CCND1 (G1/S-specific cyclin-D1) in Homo sapiens

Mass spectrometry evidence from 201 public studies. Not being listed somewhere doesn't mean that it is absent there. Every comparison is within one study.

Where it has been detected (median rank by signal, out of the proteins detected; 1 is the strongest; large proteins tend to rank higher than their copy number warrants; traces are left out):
HSMM-C3 cells	no. 340 of 4100 (1 study)
MRC-5 cells	no. 1200 of 5900 (1 study)
MRC-5 cells (Homo sapiens with Simian adenovirus Y25 with Severe acute respiratory syndrome coronavirus 2)	no. 1200 of 5900 (1 study)
EBC-1 cells	no. 1600 of 7100 (1 study)
hTERT RPE-1 cells	no. 1700 of 7100 (3 studies, 1600 to 3000)
HFFF-TERT fibroblasts (Homo sapiens with human cytomegalovirus)	no. 1600 of 5800 (1 study)
foreskin fibroblasts	no. 2100 of 7200 (1 study)
skin fibroblasts	no. 2000 of 5700 (3 studies, 1700 to 2100)
LM2 cells	no. 2300 of 7400 (1 study)
MCF7 and T47D cells	no. 2400 of 7400 (1 study)
ES-2 cells	no. 2000 of 4800 (1 study)
prostate cancer cells	no. 2200 of 5800 (2 studies, 740 to 3700)
Tig120 fibroblasts	no. 1700 of 3500 (1 study)
ovarian clear cell carcinoma cells	no. 2300 of 6100 (1 study)
22Rv1 cells	no. 2200 of 5400 (4 studies, 1300 to 3300)
WI-38 cells	no. 1500 of 2500 (1 study)
luminal progenitor cells	no. 2400 of 5800 (1 study)
kidney tubular epithelial cells	no. 3000 of 9200 (1 study)
SNU-387 cells	no. 2500 of 6300 (2 studies, 2000 to 3000)
IMR-90 cells	no. 2700 of 7500 (1 study)
melanoma cells	no. 2800 of 7400 (1 study)
SK-MEL-28 cells	no. 3400 of 11000 (1 study)
HCT-15 cells	no. 2400 of 5400 (1 study)
IGROV1 cells	no. 2400 of 5200 (1 study)
dental pulp stem cells	no. 2200 of 4400 (1 study)
MD55A3 cells	no. 2900 of 7700 (1 study)
HFFF2 cells	no. 2700 of 6700 (1 study)
A1847 cells	no. 2200 of 4400 (1 study)
MDA-MB-231 cells	no. 2800 of 6400 (7 studies, 2200 to 6600)
prostate cancer organoids	no. 2900 of 7100 (1 study)
fibroblasts	no. 2600 of 5700 (2 studies, 1100 to 4100)
BE(2)-C cells	no. 2600 of 5400 (2 studies, 1400 to 3800)
LPS141 cells	no. 2900 of 6600 (1 study)
cardiac endothelial cells	no. 3300 of 8400 (1 study)
kidney endothelial cells	no. 3400 of 8500 (1 study)
OVCAR-8 cells	no. 3000 of 6600 (1 study)
Ewing sarcoma cells	no. 3200 of 7300 (1 study)
HFF-1 cells	no. 3000 of 6500 (2 studies, 1600 to 4400)
A673 cells	no. 2900 of 5900 (2 studies, 2800 to 2900)
WM239A cells	no. 3200 of 7200 (1 study)
dermal fibroblasts	no. 2900 of 5800 (5 studies, 2300 to 4000)
SK-MEL-2 cells	no. 3200 of 6600 (1 study)
HT-1080 cells	no. 3300 of 6900 (2 studies, 2500 to 4100)
mesenchymal stem cells	no. 3300 of 6900 (2 studies, 2200 to 4400)
PC-3 cells	no. 3200 of 6600 (4 studies, 2400 to 5100)
meibomian gland carcinoma cells	no. 2400 of 3800 (1 study)
SW480 cells	no. 3400 of 7400 (6 studies, 1600 to 5200)
THP-1 macrophages	no. 3400 of 7100 (1 study)
embryoid bodies	no. 3500 of 7200 (1 study)
hepatic stellate cells	no. 3300 of 6400 (1 study)
mammary epithelial and breast cancer cell lines	no. 2700 of 4300 (1 study)
lung endothelial cells	no. 3800 of 8500 (1 study)
aortic smooth muscle cells	no. 3000 of 5300 (1 study)
HUVEC	no. 3600 of 7700 (2 studies, 2900 to 4400)
mammary xenograft tumor (Homo sapiens with Mus musculus)	no. 3800 of 8100 (1 study)
HCT116 cells	no. 3400 of 6700 (12 studies, middle half 3100 to 4000)
AGS cells	no. 3000 of 5300 (3 studies, 1900 to 3200)
blood outgrowth endothelial cells	no. 3800 of 8300 (1 study)
JHOC-5 cells	no. 3500 of 6900 (2 studies, 2300 to 4600)
ARPE-19 cells	no. 3800 of 8300 (1 study)
coronary artery smooth muscle cells	no. 2700 of 4000 (1 study)
HT-29 cells	no. 3700 of 7500 (1 study)
DLD-1 cells	no. 3900 of 8100 (2 studies, 3800 to 3900)
HPAC cells	no. 3400 of 6100 (1 study)
MCF-7 cells	no. 3600 of 7200 (11 studies, middle half 2600 to 4300)
NB1 cells	no. 3900 of 8300 (2 studies, 3600 to 4300)
K029A cells	no. 3500 of 6600 (1 study)
cholangiocytes	no. 3800 of 7500 (1 study)
cancer-associated fibroblasts	no. 3600 of 6400 (1 study)
liver endothelial cells	no. 4100 of 8400 (1 study)
CaOV3 cells	no. 3200 of 5000 (1 study)
umbilical vein endothelial cells	no. 3700 of 6500 (1 study)
SK-MEL-147 cells	no. 4100 of 8000 (1 study)
BJ-5ta cells	no. 3700 of 6400 (1 study)
valve interstitial cells	no. 4000 of 7600 (1 study)
SH-SY5Y cells	no. 3900 of 7000 (7 studies, 2300 to 5200)
brain endothelial cells	no. 4300 of 8500 (1 study)
A375 cells	no. 4200 of 8000 (4 studies, 2600 to 5500)
SK-MEL-239 cells	no. 3300 of 4700 (1 study)
aortic endothelial cells	no. 4400 of 8600 (1 study)
retinal pigment epithelium	no. 4000 of 7100 (1 study)
bone marrow mesenchymal stem cells	no. 4100 of 7100 (1 study)
TIG-3 cells	no. 4000 of 6700 (1 study)
1321N1 cells	no. 5100 of 11000 (1 study)
bone marrow plasma cells	no. 3800 of 5900 (1 study)
colon cancer cells	no. 3900 of 6100 (1 study)
LS174T cells	no. 3900 of 6000 (1 study)
LNCaP cells	no. 4100 of 6600 (3 studies, 3800 to 4900)
glioma stem cells	no. 4700 of 8500 (2 studies, 3700 to 5700)
induced pluripotent stem cells	no. 4300 of 7200 (1 study)
BLM cells	no. 4500 of 7700 (1 study)
neural stem cells	no. 4700 of 8400 (2 studies, 2600 to 6800)
OECM-1 cells	no. 4200 of 6700 (1 study)
LS180 cells	no. 5400 of 11000 (1 study)
A549 cells	no. 4500 of 7600 (4 studies, 4000 to 5800)
HaCaT cells	no. 4800 of 8100 (2 studies, 4200 to 5300)
SK-N-BE(2) cells	no. 4700 of 7600 (1 study)
U2OS cells	no. 5200 of 9000 (2 studies, 5000 to 5400)
embryonic stem cells	no. 5300 of 8900 (1 study)
MCF10A cells	no. 5100 of 8400 (2 studies, 4900 to 5300)
HEK293 cells	no. 5600 of 9800 (2 studies, 5300 to 5900)
osteoblasts	no. 4700 of 7100 (1 study)
LS1034 cells	no. 5100 of 7900 (1 study)
Huh7 cells	no. 5700 of 9800 (3 studies, 2400 to 6200)
PANC-1 cells	no. 5300 of 8400 (1 study)
Calu-3 cells (Homo sapiens with Severe acute respiratory syndrome coronavirus 2)	no. 5000 of 7400 (1 study)
placenta barrier model	no. 4900 of 7000 (1 study)
iPSC-derived astrocytes (Homo sapiens with JC polyomavirus)	no. 5300 of 7600 (1 study)
HepG2 cells	no. 5600 of 8200 (3 studies, 3300 to 6200)
SW620 cells	no. 5500 of 7900 (1 study)
endothelial colony forming cells	no. 5800 of 8300 (1 study)

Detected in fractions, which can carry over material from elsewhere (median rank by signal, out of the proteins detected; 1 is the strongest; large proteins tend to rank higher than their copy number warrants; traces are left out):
IMR-90 cells, insoluble fraction	no. 1400 of 7300 (1 study)

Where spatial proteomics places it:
cytosol, including cytoskeleton	HCC827 cells, NCI-H322 cells, U251 cells
cytosol	U2OS cells, SGBS preadipocytes

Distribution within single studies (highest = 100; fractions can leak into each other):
pleura cancer cell lines 100, bone cancer cell lines 8, prostate cancer cell lines 7, stomach cancer cell lines 7, down to haematopoietic and lymphoid cancer cell lines 1
HCC1954 cells 100, MCF7 cells 83, HCC1937 cells 74, LCC2 cells 59, down to BT-549 cells 28
CAL-51 cells 100, HCC1143 cells 45, MCF7 cells 37, HCC1419 cells 25, down to MDA-MB-157 cells 14
HCC1937 cells 100, MDA-MB-453 cells 91, HCC1599 cells 73, MDA-MB-231 cells 71, down to BT-549 cells 35
foreskin fibroblasts 100, embryoid bodies 45, induced pluripotent stem cells 29
foreskin fibroblasts 100, embryoid bodies 27, embryonic stem cells 20
foreskin fibroblasts 100, embryonic stem cells 45, embryoid bodies 35
SK-MEL-1 cells 100, G-361 cells 44, RPMI-7951 cells 39, A375 cells 36, down to SK-MEL-3 cells 31
SNU-387 cells 100, SNU-182 cells 26, HuH-6 cells 20, HepG2 cells 16, down to HLF cells 4
LPS141 cells 100, SK-MEL-147 cells 97, MCF7 cells 92, BLM cells 76, down to NCI-H2030 cells 14
HPAC cells 100, Panc 10.05 cells 37, PANC-1 cells 13, SW1990 cells 13, down to AsPC-1 cells 1
SNU-387 cells 100, PH5CM-LTb1 cells 75, PH5CH-LTm cells 52, SNU-182 cells 27, down to HLF cells 4
ES-2 cells 100, JHOC-5 cells 86, IGROV1 cells 78, NIH:OVCAR-3 cells 57, down to CaOV3 cells 48

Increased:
riboflavin-deficient vs 1 µM riboflavin medium, 144 h, in human A375 melanoma cells: 1.7× (n=5)
NS1 G184R vs NS1 G184 virus (dsRNA-binding mutant, F103/M106 background), in human A549 cells: quantified only in dsRBD mutant FM G184R (n=6)
bleomycin (60 ug/mL, 72 h) vs DMSO control, in human A549 lung adenocarcinoma cells: 1.8× (n=5)
influenza A virus infection (18 h) vs mock, in human A549 cells: 2.1× (n=3)
osteogenic induction for 14 days vs growth medium (day 0), mock control cells, in human ASC/TERT1 adipose-derived mesenchymal stem cells carrying an empty vector: 3.1× (n=3)
TNFa-mix vs untreated, in human Caco-2 cells: quantified only in TNFa-mix (n=6)
covalent PIN1 inhibitor CL41 vs DMSO, in cultured human cells: 1.9× (n=2)
covalent PIN1 inhibitor CL71 vs DMSO, in cultured human cells: 1.7× (n=2)
Aurkine 18 (3 h) vs DMF vehicle, in human EGI-1 extrahepatic cholangiocarcinoma cells: 1.7× (n=6)
embryoid bodies vs iPSCs, in embryoid bodies differentiated from human hi12 iPSCs vs human hi12 induced pluripotent stem cells: 1.5× (n=3)
embryoid body differentiation vs undifferentiated stem cells, in embryoid bodies differentiated from human H9 embryonic stem cells vs human H9 embryonic stem cells: 1.3× (n=3)
Sendai virus (6 h) vs uninfected, in human fibroblast cells: 1.5× (n=2)
Sendai virus (8 h) vs uninfected, in human fibroblast cells: 1.7× (n=2)
NUP58 hypomorphic mutant clones vs empty vector control, both early passage, in human HAP1 cells: 2× (n=3)
TGFB1 (10 ng/mL, 48 h) vs untreated, in human HCCLM3 hepatocellular carcinoma cells: 2.3× (n=3)
auxin-induced UPF1 depletion (24 h) vs DMSO, in human HCT116 cells with auxin-inducible degron-tagged UPF1: 1.5× (n=4)
CSC-enriched spheroids in serum-free 3D culture vs adherent parental cells in serum-containing medium, in human HCT116 colorectal cancer cells: 3.7× (n=3)
MG132 (from 2 h after infection) vs no MG132, in vaccinia virus infection at 12 h, in human HFFF-TERT fibroblasts: 6.6× (n=3)
miR-940 overexpression vs control pre-miR transfection, in human HT-1080 fibrosarcoma cells: 1.5× (n=4)
elesclomol with CuCl2 vs vehicle (DMSO), in human HT-1080 fibrosarcoma cells: 3.3× (n=3)
PSTK knockout vs wild type, both treated with BSO, in human HT-1080 cells: 3.7× (n=5)
BSO vs untreated, in PSTK knockout cells, in human HT-1080 cells: 4× (n=5)
PHD2 and GSTP1 double knockout vs control, in human HT29 colorectal cancer cells: 2.4× (n=3)
ionizing radiation-induced senescence vs proliferating cells, in human hTERT RPE-1 retinal pigment epithelial cells: 1.6× (n=4)
replicative senescent vs proliferative, in NP-40-insoluble fraction of human IMR90 lung fibroblasts: 1.7× (n=4)
replicative senescent vs proliferative, both ATP-supplemented, in NP-40-insoluble fraction of human IMR90 lung fibroblasts: 1.9× (n=4)
replicative senescent vs proliferative, both ATP-supplemented, in NP-40-soluble fraction of human IMR90 lung fibroblasts: 1.6× (n=4)
replicative senescent vs proliferative, in total lysate of human IMR90 lung fibroblasts: 1.6× (n=4)
replicative senescence vs proliferative cells, in human IMR90 lung fibroblasts: 1.7× (n=4)
replicative senescence vs proliferative, in human IMR90 lung fibroblasts: 1.6× (n=4)
8 uM Bortezomib (4 h) vs untreated, proliferative cells, in human IMR90 lung fibroblasts: 3.6× (n=4)
8 uM Bortezomib (4 h) vs untreated, senescent cells, in human IMR90 lung fibroblasts: 2.8× (n=4)
day 60 vs day 5 of maturation, cTnC D65A mutant, in human iPSC-derived cardiomyocytes: 5× (n=3)
RNF19B activation vs non-targeting control, both after CTL019 CAR-T cells, in human JeKo-1 mantle cell lymphoma cells with CRISPR activation: 1.5× (n=3)
erdafitinib-resistant vs parental, in human JMSU1 bladder cancer cells: 3.5× (n=3)
pitavastatin plus GGPP vs pitavastatin alone, in BRAF-inhibitor resistant cells, in human K029A melanoma cells: 1.5× (n=3)
palbociclib (7 days) vs DMSO, in serum-containing medium, in human MDA-MB-231 breast cancer cells: 1.9× (n=2)
palbociclib (7 days) vs DMSO, serum-free medium for the last 24 h, in human MDA-MB-231 breast cancer cells: 1.8× (n=3)
12 h after enzymatic dissociation vs undissociated monolayer, in human induced pluripotent stem cell-derived retinal pigment epithelium monolayers: 1.8× (n=3)
48 h after enzymatic dissociation vs undissociated monolayer, in human induced pluripotent stem cell-derived retinal pigment epithelium monolayers: 1.3× (n=3)
palbociclib alone (enlarged) vs palbociclib plus Torin1 for 6 days, in human RPE1 cells arrested in G1 with palbociclib: 2.1× (n=3)
enlarged cells vs contact-inhibited cells, both in palbociclib for 6 days, in human RPE1 cells arrested in G1 with palbociclib: 1.5× (n=3)
differentiation for 10 days vs undifferentiated, wild type, in human SH-SY5Y neuroblastoma cells: 2.2× (n=3)
temozolomide for 21 days vs untreated, in human U251 glioblastoma cells under continuous temozolomide treatment: 2.5× (n=5)

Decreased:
PeS-9 (4 µM, 48 h) vs DMSO vehicle, in human 22Rv1 prostate cancer cells: 1.7× (n=3)
ITM2B knockdown vs control, in migrasomes purified from human 786-O renal carcinoma cells: 1.7× (n=3)
gefitinib (48 h) vs untreated, both with BCL6 siRNA, in human A431 epidermoid carcinoma cells: 1.6× (n=3)
A. baumannii outer membrane vesicles (100 μg/ml, 3 h) vs PBS, in human A549 lung epithelial cells: 2.7× (n=5)
3D culture vs 2D adherent culture, control shGFP cells, in human A673 Ewing sarcoma cells: 1.5× (n=3)
doxycycline-induced EWSR1-FLI1 knockdown vs untreated, in human A673 Ewing sarcoma cells with doxycycline-inducible EWSR1-FLI1 shRNA: 1.6× (n=3)
MitoQ vs untreated, in human BE(2)-C MYCN-amplified neuroblastoma cells: 1.6× (n=3)
CD44 siRNA knockdown vs control, in human BT-20 breast cancer cells: 1.3× (n=3)
STBD1 siRNA knockdown vs control siRNA, in human clear cell renal cell carcinoma (ccRCC) cell line cells: 1.9× (n=3)
doxycycline-induced EWSR1-FLI1 knockdown vs untreated, in human CHLA-10 Ewing sarcoma cells with doxycycline-inducible EWSR1-FLI1 shRNA: 1.5× (n=3)
Torin plus CK2 inhibitor vs Torin alone, in cultured human cells (FamC set): 1.4× (n=4)
100 µM vemurafenib vs DMSO control (1 h), in cultured human dermal microvascular endothelial cells from foreskin: 1.8× (n=3)
14 days of differentiation (PBS) vs undifferentiated, in human neural stem cells differentiated in culture for 14 days vs human neural stem cells in culture: 2.2× (n=3)
5 µM FRB56 vs untreated, in patient-derived GNS166 glioma stem cells cultured as adherent neural stem cell cultures: 1.6× (n=4)
CDDO-Me vs no CDDO-Me, with doxycycline-induced ZNF746, in human NCI-H1299 lung adenocarcinoma cells with doxycycline-inducible ZNF746: 1.7× (n=3)
gefitinib-resistant HCC827/GR vs parental HCC827, in human HCC827 lung adenocarcinoma cells: quantified only in HCC827 parental (n=3)
indisulam (24 h) vs DMSO, in human HCT116 cells: 1.8× (n=6)
doxycycline-induced AFG3L2 E408Q vs uninduced (DMSO), in human HEK cells with inducible His-tagged AFG3L2: 2.4× (n=5)
doxycycline-induced SPG7 E409Q vs uninduced (DMSO), in human HEK cells with inducible His-tagged SPG7: 3.2× (n=5)
6 h (S phase) vs 0 h after release from palbociclib arrest, in human hTERT-RPE-1 cells synchronised with palbociclib: 1.3× (n=2)
10 h (G2) vs 0 h after release from palbociclib arrest, in human hTERT-RPE-1 cells synchronised with palbociclib: 1.6× (n=2)
15 h (M/early G1) vs 0 h after release from palbociclib arrest, in human hTERT-RPE-1 cells synchronised with palbociclib: 1.3× (n=2)
DMAG-17 (3 days) vs untreated, in proliferative early-passage human IMR90 lung fibroblasts: 4.2× (n=3)
day 1 vs day 0 of neuronal differentiation, in H9 human embryonic stem cells differentiating into induced neurons by NGN2 induction: 7.6× (n=2)
day 2 vs day 0 of neuronal differentiation, in H9 human embryonic stem cells differentiating into induced neurons by NGN2 induction: 20× (n=2)
day 4 vs day 0 of neuronal differentiation, in H9 human embryonic stem cells differentiating into induced neurons by NGN2 induction: 11× (n=2)
day 6 vs day 0 of neuronal differentiation, in H9 human embryonic stem cells differentiating into induced neurons by NGN2 induction: 9× (n=2); this study has 2 more such comparisons
day 7 of neuronal induction vs undifferentiated iPSCs, in human iPSC-derived cells carrying doxycycline-inducible NGN2, cultured feeder-free: quantified only in iPSC (n=3)
day 14 of neuronal induction vs undifferentiated iPSCs, in human iPSC-derived cells carrying doxycycline-inducible NGN2, cultured feeder-free: quantified only in iPSC (n=3)
iPSC 201B7 vs parental dermal fibroblasts, in human induced pluripotent stem cells 201B7 vs human dermal fibroblasts HDF1388 in culture: 9.2× (n=3)
pitavastatin (24 h) vs DMSO, in BRAF-inhibitor resistant cells, in human K029A melanoma cells: 1.9× (n=3)
differentiation day 1 (24 h) vs proliferating myoblasts (day -1), in immortalized human KM155C25 skeletal muscle satellite cells: 3.6× (n=3)
differentiation day 2 (48 h) vs proliferating myoblasts (day -1), in immortalized human KM155C25 skeletal muscle satellite cells: 3.8× (n=3)
differentiation day 3 (72 h) vs proliferating myoblasts (day -1), in immortalized human KM155C25 skeletal muscle satellite cells: 4.1× (n=3)
differentiation day 4 (96 h) vs proliferating myoblasts (day -1), in immortalized human KM155C25 skeletal muscle satellite cells: 3.8× (n=3)
25% cell-free amniotic fluid vs none, both with TGFb, in human LX2 hepatic stellate cells: 2.3× (n=3)
co-culture with neural progenitor cells vs spheroids alone, in human MCF-7 breast cancer cells FACS-sorted from 3D spheroids: 1.6× (n=4)
STARD7 shRNA knockdown vs control shRNA, in human MCF7 breast cancer cells: quantified only in control (n=3)
alpelisib (6 h) vs vehicle, in human MCF-7 cells: 1.6× (n=3)
buparlisib (6 h) vs vehicle, in human MCF-7 cells: 1.6× (n=3)
tamoxifen-resistant (TAMR) vs parental, both serum-starved and unstimulated, in human MCF7 breast cancer cells: 8.1× (n=3)
tamoxifen-resistant (TAMR) cells with 4-hydroxytamoxifen vs parental cells in normal medium, in human MCF7 breast cancer cells: 2.8× (n=3)
long-term estrogen deprivation vs parental regular medium, in human MCF7 breast cancer cells: 1.7× (n=3)
CD44 siRNA knockdown vs control, in human MDA-MB-231 breast cancer cells: 1.6× (n=3)
day 2 vs day 0 of adipogenic induction, no inhibitor, in human mesenchymal stem cells during induced adipogenic differentiation: 2.2× (n=3)
doxycycline-induced EWSR1-FLI1 knockdown vs untreated, in human MHH-ES-1 Ewing sarcoma cells with doxycycline-inducible EWSR1-FLI1 shRNA: 1.8× (n=3)
ALKAL2 with lorlatinib vs ALKAL2 alone, 24 h, in human NB1 neuroblastoma cells: 1.4× (n=2)
IFN-γ (24 h) vs no IFN-γ, both with PTP4A1 siRNA, in human NCI-H1944 lung adenocarcinoma cells: 1.7× (n=3)
RMC-7977 (24 h) vs DMSO, in human PANC-1 pancreatic cancer cells: 1.7× (n=3)
RMC-7977 (168 h) vs DMSO, in human PANC-1 pancreatic cancer cells: 2.9× (n=3)
5 uM brequinar (24 h) vs DMSO, in human PaTu-8902 pancreatic cancer cells: 2.4× (n=3)
compound T (48 h) vs DMSO, in human PC3 cells: quantified only in PC3 DMSO (n=3)
day 8 vs day 0 of neuronal induction, 2D culture, in human ReNcell neural stem cells differentiated into neurons: 5.6× (n=2)
day 18 vs day 0 of neuronal induction, 2D culture, in human ReNcell neural stem cells differentiated into neurons: 2× (n=2)
day 3 vs day 0 of neuronal induction, 3D culture, in human ReNcell neural stem cells differentiated into neurons: 4.6× (n=2)
day 8 vs day 0 of neuronal induction, 3D culture, in human ReNcell neural stem cells differentiated into neurons: 2.8× (n=2)
day 18 vs day 0 of neuronal induction, 3D culture, in human ReNcell neural stem cells differentiated into neurons: 2.5× (n=2)
10 µM TBBPS vs DMSO (4 days), in in vitro differentiated human SGBS adipocytes: 1.5× (n=4)
10 µM TBBPA vs DMSO (8 days), in in vitro differentiated human SGBS adipocytes: 2.2× (n=4)
10 µM TBBPS vs DMSO (8 days), in in vitro differentiated human SGBS adipocytes: 1.9× (n=4)
10 µM TCBPS vs DMSO (8 days), in in vitro differentiated human SGBS adipocytes: 1.7× (n=4)
differentiated vs undifferentiated, wild type, in human SH-SY5Y neuroblastoma cells: 2.6× (n=3)
retinoic acid then retinoic acid plus TPA in 10% FBS for 6 days vs undifferentiated, in human SH-SY5Y neuroblastoma cells: 2.6× (n=3)
CDS2 knockout vs control sgRNA, in human SK-MEL-2 melanoma cells: 1.6× (n=4)
hypoxia vs normoxia, both at pH 6.4, in human SW1222 colorectal cancer cells: 1.8× (n=3)
acidic pH 6.4 vs pH 7.4, both in hypoxia, in human SW1222 colorectal cancer cells: 2.1× (n=3)
GPX1 shRNA knockdown vs non-targeting control shRNA, in human T-5H-FC#1 myxoid liposarcoma model cells transduced with lentiviral shRNA, grown as adherent monolayer cultures: 2.2× (n=3)
MVA infection (4 h) vs mock-infected (4 h), in PMA-differentiated human THP-1 macrophages: 4.7× (n=2)
MVA infection (12 h) vs mock-infected (12 h), in PMA-differentiated human THP-1 macrophages: 15× (n=2)
MVA infection with cytosine arabinoside (12 h) vs mock-infected (12 h), in PMA-differentiated human THP-1 macrophages: 12× (n=2)
heat-inactivated MVA (12 h) vs mock-infected (12 h), in PMA-differentiated human THP-1 macrophages: 2.1× (n=2)

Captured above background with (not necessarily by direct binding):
3xFLAG-AMBRA1 pull-down vs 3xFLAG alone, both with pevonedistat, in anti-FLAG pull-downs from human BT-16 atypical teratoid rhabdoid tumor cells: 2.9× (n=5)
3xFLAG-AMBRA1 pull-down vs 3xFLAG alone, both with pevonedistat, in anti-FLAG pull-downs from human CHLA-266 atypical teratoid rhabdoid tumor cells: quantified only in CHLA266 AMBRA1 inhibitor (n=5)
wild-type envelope pull-down vs control pull-down, in anti-FLAG pull-downs from human Huh7 cells expressing FLAG-tagged dengue virus envelope protein: quantified only in Huh7 WT E (n=3)

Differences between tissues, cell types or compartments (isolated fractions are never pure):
blood outgrowth endothelial cells vs umbilical vein endothelial cells, both untreated, in Homo sapiens: 3.3× higher (n=3)
cultured fibroblasts vs cultured keratinocytes, in Homo sapiens: quantified only in fibroblasts (n=5)
fibroblasts vs iPSCs, in Homo sapiens: 3.4× higher (n=3)
foreskin fibroblasts vs H9 embryonic stem cells, in Homo sapiens: 5× higher (n=3)
foreskin fibroblasts vs HS980 embryonic stem cells, in Homo sapiens: 2.2× higher (n=3)
immortalized HCMEC/D3 cells vs primary HBMVEC, in Homo sapiens: 2.4× lower (n=3)
HCT116 vs HCT15 cells, both with BSA vehicle, in Homo sapiens: 1.7× higher (n=6)
PC3 vs 22RV1 cells, both vehicle controls in full medium, in Homo sapiens: 2.2× lower (n=2)

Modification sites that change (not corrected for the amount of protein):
K95 acetylation (P24385): MS-275 (3 µM, 24 h) vs untreated, in human HAP1 cells: 1.7× higher (n=3)
K95 acetylation (P24385): HDAC2 knockout with catalytically inactive HDAC2 vs wild type, in human HAP1 cells: 3.1× higher (n=3)
K95 acetylation (P24385): HDAC3 knockout with catalytically inactive HDAC3 vs wild type, in human HAP1 cells: 4.3× higher (n=3)
S219 phosphorylation (P24385): 10% serum (10 min) vs untreated, in human cardiac myocytes (HCM) in culture: 11× higher (n=4)
S219 phosphorylation (P24385): 10% serum (10 min) vs untreated, in human HaCaT cells: 54× higher (n=4)
T286 phosphorylation (P24385): okadaic acid vs untreated, in human retinal pigment epithelial cells: 1.5× lower (n=3)